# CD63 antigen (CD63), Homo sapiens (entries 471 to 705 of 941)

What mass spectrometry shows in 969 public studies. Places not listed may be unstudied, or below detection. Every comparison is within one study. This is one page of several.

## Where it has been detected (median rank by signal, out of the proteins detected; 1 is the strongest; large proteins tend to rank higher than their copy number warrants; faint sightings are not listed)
  skull bone marrow; no. 2500 of 4300 (1 study)
  MO3.13 cells; no. 2100 of 3200 (1 study)
  HPAC cells; no. 3000 of 6100 (1 study)
  HFFF2 cells (Homo sapiens with Human betaherpesvirus 5); no. 3100 of 6800 (1 study)
  induced pluripotent stem cells; no. 3400 of 7800 (8 studies, middle half 2000 to 4200)
  CD8+ CAR-T cells; no. 3000 of 6400 (1 study)
  SK-MEL-239 cells; no. 2600 of 4700 (1 study)
  patient-derived glioblastoma cells; no. 2500 of 4100 (1 study)
  NCI-H838 cells; no. 2200 of 3100 (1 study)
  luminal progenitor cells; no. 3000 of 5800 (1 study)
  jejunal mucosa; no. 3100 of 6400 (1 study)
  anterior lens capsule; no. 2900 of 5500 (1 study)
  CD4+ T cells; no. 3500 of 7700 (2 studies, 1700 to 5300)
  hematopoietic stem cells; no. 2400 of 3500 (1 study)
  GP2d cells; no. 3200 of 6200 (1 study)
  BeWo b30 cells; no. 2600 of 4000 (1 study)
  lymphoma cell lines; no. 3900 of 9100 (1 study)
  iPSC-derived cortical neurons; no. 3000 of 5500 (2 studies, 3000 to 3100)
  embryoid bodies; no. 2800 of 4700 (1 study)
  LNCaP cells; no. 3400 of 6600 (3 studies, 1400 to 3500)
  Flp-In 293 cells; no. 3600 of 7700 (1 study)
  meibomian gland carcinoma cells; no. 2600 of 3800 (1 study)
  CD34+ bone marrow cells; no. 2700 of 4100 (1 study)
  OPM-2 cells; no. 3800 of 8100 (1 study)
  dental pulp stem cells; no. 2800 of 4400 (1 study)
  NCI-H929 cells; no. 3900 of 8500 (1 study)
  MM.1S cells; no. 3400 of 6400 (4 studies, 1400 to 5300)
  LNCaP AI cells; no. 3500 of 6700 (1 study)
  placenta barrier model; no. 3600 of 7000 (1 study)
  SD-1 cells; no. 3300 of 5700 (1 study)
  OCI-Ly1 cells; no. 3800 of 7900 (1 study)
  NCI-H1568 cells; no. 3700 of 7200 (1 study)
  HFF cells infected with parasites (Toxoplasma gondii with Homo sapiens); no. 2800 of 4000 (1 study)
  UM-UC-3 cells; no. 3200 of 5200 (1 study)
  brain; no. 3500 of 6300 (1 study)
  induced hepatocytes; no. 3400 of 5900 (1 study)
  adrenal gland; no. 3500 of 6300 (1 study)
  MDA-MB-468 cells; no. 4200 of 8800 (2 studies, 4100 to 4200)
  iPSC-derived neural cells; no. 4100 of 8300 (1 study)
  SK-N-BE(2) cells (Homo sapiens with Human alphaherpesvirus 3); no. 3400 of 5600 (1 study)
  Jurkat cells; no. 3900 of 7500 (5 studies, 3000 to 4500)
  LP-1 cells; no. 4200 of 8100 (1 study)
  skin organoid epidermis; no. 3900 of 7100 (1 study)
  bone marrow plasma cells; no. 3600 of 5900 (1 study)
  T2 cells; no. 3200 of 4700 (1 study)
  KCNR cells; no. 4400 of 8700 (1 study)
  A549 cells (Homo sapiens with Simian adenovirus Y25 with Severe acute respiratory syndrome coronavirus 2); no. 3800 of 6400 (1 study)
  D283 Med cells; no. 4700 of 9600 (1 study)
  Ramos cells; no. 4000 of 6700 (2 studies, 3500 to 4500)
  fibroblasts (Homo sapiens with Human betaherpesvirus 5); no. 4100 of 6900 (1 study)
  prefrontal cortex; no. 4600 of 8500 (1 study)
  jejunal enterocytes; no. 3900 of 6200 (1 study)
  SKM-1 cells; no. 3900 of 6000 (1 study)
  SU.86.86 cells; no. 4600 of 7900 (1 study)
  MEL202 R625G-DEG cells; no. 4700 of 7900 (1 study)
  medulloblastoma; no. 4600 of 7700 (2 studies, 4100 to 5100)
  SNU-423 cells; no. 4300 of 6600 (1 study)
  GSC456 glioblastoma stem cells; no. 4500 of 7000 (1 study)
  Mast97 cells; no. 5000 of 8700 (1 study)
  iPSC-derived neuronal cells; no. 4700 of 7600 (1 study)
  T-ALL cells; no. 4700 of 7500 (1 study)
  RC-K8 cells; no. 4800 of 7800 (1 study)
  skin tumor; no. 4400 of 6500 (1 study)
  kidney tubulointerstitium; no. 4500 of 6800 (1 study)
  NALM-6 cells; no. 5000 of 8100 (1 study)
  organotypic epidermis; no. 4600 of 6700 (1 study)
  medulloblastoma tumor; no. 5200 of 8300 (1 study)
  LM2 cells; no. 5000 of 7400 (1 study)
  1321N1 cells; no. 6100 of 11000 (1 study)
  renal proximal tubular epithelial cells; no. 5200 of 7500 (1 study)
  renal proximal tubular epithelial cells (Homo sapiens with BK polyomavirus); no. 5200 of 7500 (1 study)
  SEM cells; no. 5600 of 8100 (1 study)
  TT cells; no. 5600 of 8100 (1 study)

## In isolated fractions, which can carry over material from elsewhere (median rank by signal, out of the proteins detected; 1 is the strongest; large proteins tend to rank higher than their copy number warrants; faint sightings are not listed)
  ARPE-19 cells, late endosomes; no. 6 of 2400 (1 study)
  vascular smooth muscle cells, extracellular vesicles; no. 11 of 3900 (1 study)
  IMR-90 cells, soluble fraction; no. 22 of 7100 (1 study)
  ARPE-19 cells, extracellular vesicles; no. 20 of 1700 (1 study)
  HEK293T cells, lysosomes; no. 29 of 2700 (1 study)
  foreskin fibroblasts, cytoplasm; no. 49 of 5900 (1 study)
  amniotic fluid, extracellular vesicles; no. 52 of 3400 (3 studies, 44 to 82)
  HEK293F cells, microsomes; no. 56 of 3500 (1 study)
  lung, extracellular vesicles; no. 55 of 1800 (1 study)
  786-O cells, extracellular vesicles; no. 34 of 690 (1 study)
  ARPE-19 cells, early endosomes; no. 67 of 2600 (1 study)
  IMR-90 cells, lysosomes; no. 48 of 1300 (1 study)
  myoblasts, membranes; no. 79 of 3000 (1 study)
  ASC52telo cells, extracellular vesicles; no. 93 of 3700 (1 study)
  brain microvascular endothelial cells, extracellular vesicles; no. 67 of 1500 (1 study)
  SK-OV-3 cells, extracellular vesicles; no. 61 of 1200 (1 study)
  A549 cells, late endosomes (Homo sapiens with Influenza A virus); no. 170 of 7200 (1 study)
  umbilical vein endothelial cells, mitochondria (Homo sapiens with Acinetobacter baumannii); no. 100 of 2600 (1 study)
  T128 cells, cell surface; no. 110 of 2800 (1 study)
  MRC-5 cells, membranes; no. 110 of 2800 (1 study)
  breast fibroblasts, extracellular vesicles; no. 76 of 1100 (1 study)
  SW480 cells, culture medium; no. 160 of 5100 (1 study)
  HF-TERT fibroblasts, cell surface (Homo sapiens with human cytomegalovirus); no. 94 of 1700 (1 study)
  Caco-2 cells, extracellular vesicles; no. 100 of 1700 (1 study)
  DOK cells, migrasomes; no. 120 of 2300 (1 study)
  stromal vascular fraction, extracellular vesicles; no. 52 of 390 (1 study)
  LAPC-4 cells, extracellular vesicles; no. 200 of 5600 (1 study)
  IMR-90 cells, insoluble fraction; no. 220 of 7300 (1 study)
  MDA-MB-231 cells, perchloric acid-soluble fraction; no. 62 of 540 (1 study)
  THP-1 macrophages, lipid droplets; no. 120 of 1600 (1 study)
  engineered vascular tissue, soluble extract; no. 270 of 8100 (1 study)
  HFFF-TERT fibroblasts, cell surface; no. 130 of 1900 (2 studies, 110 to 150)
  COLO 205 cells, extracellular vesicles; no. 150 of 2100 (1 study)
  milk, extracellular vesicles; no. 39 of 140 (1 study)
  HT-29 cells, extracellular vesicles; no. 160 of 2300 (1 study)
  SH-SY5Y cells, plasma membrane; no. 230 of 4600 (1 study)
  rhabdomyosarcoma cells, membranes; no. 230 of 4500 (1 study)
  MCF10A cells, extracellular vesicles; no. 160 of 1500 (2 studies, 54 to 260)
  PC-3 cells, extracellular vesicles; no. 120 of 830 (2 studies, 42 to 190)
  umbilical vein endothelial cells, mitochondria; no. 220 of 2900 (1 study)
  AGS cells, extracellular vesicles (Homo sapiens with Helicobacter pylori); no. 160 of 1600 (1 study)
  iPSC-derived astrocytes, extracellular vesicles; no. 220 of 2700 (1 study)
  dermal fibroblasts, extracellular matrix; no. 160 of 1400 (1 study)
  AGS cells, extracellular vesicles; no. 160 of 1400 (1 study)
  MOLM-14 cells, extracellular vesicles; no. 230 of 2800 (1 study)
  metastatic melanoma tissue, extracellular vesicles; no. 360 of 6000 (1 study)
  P493-6 cells, membranes; no. 240 of 2700 (1 study)
  MRC-5 cells, extracellular vesicles; no. 140 of 860 (2 studies, 120 to 150)
  HEK293 cells, exported nanoparticle-condensate complexes; no. 240 of 2500 (1 study)
  U2OS cells, mitochondrial membranes; no. 290 of 3600 (1 study)
  PANC-1 cells, extracellular vesicles; no. 250 of 2500 (1 study)
  mesenchymal stromal cells, extracellular vesicles; no. 230 of 2200 (1 study)
  OMM2.5 cells, extracellular vesicles; no. 210 of 1600 (1 study)
  H1299 cells, extracellular vesicles; no. 130 of 640 (1 study)
  Expi293F cells, extracellular vesicles; no. 290 of 2900 (1 study)
  MDA-MB-231 cells, extracellular vesicles; no. 250 of 1900 (5 studies, 170 to 440)
  cardiac progenitor cells, extracellular vesicles; no. 190 of 1100 (2 studies, 14 to 370)
  brain microvascular endothelial cells, extracellular vesicles (Homo sapiens with Escherichia coli); no. 200 of 1200 (1 study)
  skin fibroblasts, extracellular vesicles; no. 130 of 520 (1 study)
  urine, extracellular vesicles; no. 240 of 1700 (7 studies, 43 to 370)
  bronchial epithelial cells, mucus; no. 390 of 4000 (1 study)
  glioblastoma cells, mitochondria-associated membranes; no. 550 of 7500 (1 study)
  adipocytes, mitochondria; no. 300 of 2000 (1 study)
  HCT116 cells, extracellular vesicles; no. 240 of 1200 (2 studies, 75 to 400)
  THP-1 cells, cell surface; no. 160 of 540 (1 study)
  lung adenocarcinoma cell lines, membranes; no. 320 of 2200 (1 study)
  3D bone model, culture medium; no. 330 of 2300 (1 study)
  SW480 cells, extracellular vesicles; no. 310 of 2000 (1 study)
  K562 cells, mitochondria insoluble fraction; no. 380 of 2700 (1 study)
  Huh7 cells, cytoplasm; no. 550 of 5700 (1 study)
  nasal epithelial cells, mucus; no. 470 of 4000 (1 study)
  plasma cells, cell surface; no. 440 of 3500 (1 study)
  pancreatic stellate cells, cell surface; no. 320 of 1800 (1 study)
  NLF cells, plasma membrane; no. 500 of 4300 (1 study)
  saliva, extracellular vesicles; no. 230 of 900 (2 studies, 120 to 340)
  endothelial cells, extracellular vesicles; no. 250 of 1100 (1 study)
  foreskin fibroblasts, nucleus; no. 520 of 4500 (1 study)
  virions (Zaire ebolavirus with Homo sapiens); no. 450 of 3300 (1 study)
  SK-N-BE(2)-C cells, plasma membrane; no. 570 of 4900 (1 study)
  C91/PL cells, virions (Homo sapiens with Human T-lymphotropic virus 1); no. 380 of 2100 (1 study)
  HUVEC, extracellular matrix deposit; no. 350 of 1700 (1 study)
  PLB-985 cells, extracellular vesicles (Homo sapiens with Aspergillus fumigatus); no. 330 of 1500 (1 study)
  HEK293T cells, culture medium; no. 340 of 1600 (1 study)
  iPSC-derived cardiomyocytes, culture medium; no. 340 of 1500 (1 study)
  virions (Human betaherpesvirus 5 with Homo sapiens); no. 370 of 1800 (1 study)
  trophectoderm stem cells, extracellular vesicles; no. 430 of 2300 (1 study)
  HEK293F cells, sucrose cushion pellet; no. 420 of 2000 (1 study)
  HEK293F cells, cytoplasm; no. 710 of 5700 (1 study)
  MCF-7 cells, extracellular vesicles; no. 420 of 2000 (2 studies, 280 to 570)
  RL95-2 cells, extracellular vesicles; no. 360 of 1400 (1 study)
  K562 cells, lysosomes; no. 600 of 3700 (1 study)
  HEK293 cells, mitochondria; no. 680 of 4800 (4 studies, 390 to 960)
  glomerulus, cellular fraction; no. 480 of 2300 (1 study)
  fibroblasts, organelles (Homo sapiens with Murine respirovirus); no. 820 of 6700 (1 study)
  trophectoderm stem cells, nanovesicles; no. 460 of 2100 (1 study)
  LoVo cells, extracellular vesicles; no. 460 of 2000 (1 study)
  PLB-985 cells, extracellular vesicles; no. 400 of 1500 (1 study)
  SK-N-AS cells, plasma membrane; no. 690 of 4400 (1 study)
  AMO-1 cells, cell surface; no. 490 of 2200 (1 study)
  fibroblasts, organelles; no. 880 of 6700 (1 study)
  HEK293T cells, extracellular vesicles; no. 630 of 3400 (2 studies, 220 to 1000)
  HEK293F cells, cytosol; no. 590 of 2900 (1 study)
  iPSC-derived cardiac fibroblast matrix, decellularized extracellular matrix; no. 850 of 5700 (1 study)
  ascites, extracellular vesicles; no. 610 of 2900 (1 study)
  induced pluripotent stem cells, mitochondria-enriched membranes; no. 650 of 3300 (1 study)
  myotubes, culture medium; no. 570 of 2500 (1 study)
  HCT116 cells, membranes; no. 710 of 3800 (1 study)
  SHEP21N cells, membranes; no. 660 of 3200 (1 study)
  fibroblasts, mitochondria-enriched membranes; no. 640 of 3100 (1 study)
  NB-EBC1 cells, plasma membrane; no. 840 of 5000 (1 study)
  A549 cells, early endosomes (Homo sapiens with Influenza A virus); no. 1000 of 7400 (1 study)
  breast adipose tissue, extracellular vesicles; no. 580 of 2300 (1 study)
  Jurkat cells, extracellular vesicles; no. 730 of 3600 (1 study)
  HEK293T cells, mitochondria; no. 690 of 2900 (1 study)
  BxPC-3 cells, culture medium; no. 660 of 2600 (1 study)
  REH cells, cell surface; no. 670 of 2300 (1 study)
  NBL-S cells, plasma membrane; no. 990 of 4800 (1 study)
  K562 cells, lysosomal insoluble fraction; no. 900 of 3600 (1 study)
  L363 cells, cell surface; no. 830 of 3000 (1 study)
  NGP cells, plasma membrane; no. 1100 of 5500 (1 study)
  HEK293T cells, REEP5-positive ER membrane vesicles; no. 940 of 3700 (1 study)
  brain white matter, myelin; no. 1200 of 4600 (1 study)
  kidney organoids, extracellular matrix; no. 1100 of 3500 (1 study)
  HBEC34-KT cells, culture medium; no. 1300 of 5000 (1 study)
  kidney organoids, cellular fraction; no. 1200 of 4100 (1 study)
  cerebral cortex, microvessels; no. 1500 of 6100 (1 study)
  LS1034 cells, culture medium; no. 1500 of 5700 (1 study)
  angular gyrus, sarkosyl-insoluble fraction; no. 2200 of 7500 (1 study)

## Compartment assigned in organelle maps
  plasma membrane; MRC-5 cells, fibroblasts, liver, HEK293 cells, SGBS adipocytes, SGBS preadipocytes
  endoplasmic reticulum (UniProt gives cell membrane and lysosome); MRC-5 cells, fibroblasts, A549 cells
  Golgi apparatus, including endosome and lysosome; HCC827 cells, MCF7 cells, NCI-H322 cells, U251 cells

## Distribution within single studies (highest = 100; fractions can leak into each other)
  pleura cancer cell lines 100, skin cancer cell lines 92, central nervous system cancer cell lines 78, autonomic ganglia cancer cell lines 58, down to biliary tract cancer cell lines 21
  hCMEC/D3 cells plasma membrane 100, hCMEC/D3 cells crude membranes 62, HBMEC/ciB cells plasma membrane 18, HBMEC/ciB cells crude membranes 17
  BT-549 cells 100, HCC1569 cells 53, MCF7 cells 38, HCC1937 cells 29, down to HCC1187 cells 19
  HCC1419 cells 100, MDA-MB-157 cells 59, MCF7 cells 56, SUM149PT cells 52, down to HCC1143 cells 33
  BT-549 cells 100, SUM185PE cells 57, MDA-MB-231 cells 48, MDA-MB-453 cells 42, down to MDA-MB-468 cells 29
  hepatic stellate cells 100, Kupffer cells 63, liver sinusoidal endothelial cells 27, hepatocytes 6
  foreskin fibroblasts 100, induced pluripotent stem cells 10, embryoid bodies 8
  HT-29 cells 100, RKO cells 98, induced pluripotent stem cells 33
  foreskin fibroblasts 100, embryonic stem cells 23, embryoid bodies 21
  foreskin fibroblasts 100, embryoid bodies 27, embryonic stem cells 23
  REH cells cell surface 100, KOPN-8 cells cell surface 80, EBV B lymphoblastoid cells cell surface 45, TOM-1 cells cell surface 45, down to BEL-1 cells cell surface 19
  THP-1 cells 100, ML-2 cells 68, Mono-Mac-6 cells 60, MM1 cells 60, down to KG-1a cells 6
  G-361 cells 100, SK-MEL-3 cells 67, SK-MEL-1 cells 63, SH-4 cells 59, down to RPMI-7951 cells 14
  TALL-104 cells 100, 697 cells 55, HPB-ALL cells 43, KOPN-8 cells 38, down to KARPAS-45 cells 8
  foreskin fibroblasts 100, 2102Ep cells 9
  fractions of trophectoderm stem cells: extracellular vesicles 100, nanovesicles 72, whole 35
  SK-N-AS cells 100, CAL-33 cells 79, HEK293T cells 24, Jurkat cells 8
  RPE1 cells 100, U2OS cells 37, HEK293T cells 22, HCT116 cells 20
  SNU-387 cells 100, Huh7 cells 92, PH5CH hepatocytes 77, HuH-6 cells 74, down to HepG2 cells 14
  SK-MEL-2 cells 100, A431 cells 38, LPS141 cells 37, MCF7 cells 35, down to Jurkat cells 2
  AsPC-1 cells 100, PANC-1 cells 98, HPAC cells 85, SW1990 cells 83, down to Panc 10.05 cells 11
  RKO cells 100, GAMG cells 67, LNCaP cells 20, MCF7 cells 16, down to Jurkat cells 1
  PH5CM-LTb1 cells 100, SNU-387 cells 96, Huh7 cells 90, PH5CH-LTm cells 88, down to HepG2 cells 13
  GIN31 cells 100, astrocytes 80, GIN8 cells 50, GIN28 cells 20
  GIN31 cells membranes 100, GIN8 cells membranes 53, astrocytes membranes 46, GIN28 cells membranes 18
  CaOV3 cells 100, SK-OV-3 cells 40, JHOC-5 cells 35, OVSAHO cells 30, down to NIH:OVCAR-3 cells 11
  BT-549 cells 100, MDA-MB-231 cells 49, MCF10A cells 41
  fractions of HEK293T cells: REEP5-positive ER membrane vesicles 100, microsomes 37, whole 14
  fractions of MDA-MB-231 cells: small extracellular vesicles 100, motile vesicles 33, blebbisomes 28, large extracellular vesicles 27

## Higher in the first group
  human 1BR3-hTERT immortalized fibroblasts | 6 Gy irradiation (48 h) vs untreated, in PBRM1 knockout cells | 1.4x (n=2)
  human A549 lung adenocarcinoma cells pre-treated with interferon alpha | RTCB knockout vs non-targeting control, both pre-treated with interferon alpha | 1.8x (n=4)